Title: Cavia porcellus DOCK1 – Uncharacterized protein

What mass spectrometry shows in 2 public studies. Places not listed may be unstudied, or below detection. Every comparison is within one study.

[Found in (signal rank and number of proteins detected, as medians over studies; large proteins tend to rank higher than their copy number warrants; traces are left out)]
  choroid: #410 of 6700 (1 study)
  sclera: #1900 of 6100 (1 study)
  retina: #4200 of 6600 (1 study)

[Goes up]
  aortic constriction plus isoproterenol heart failure vs sham control [left ventricle free wall of guinea pig hearts]: 1.4-fold (n=4)

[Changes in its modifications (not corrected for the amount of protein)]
  S1879 phosphorylation (XP_012998872.1): aortic constriction plus isoproterenol heart failure vs sham control [left ventricle free wall of guinea pig hearts]: 1.4-fold lower (n=4)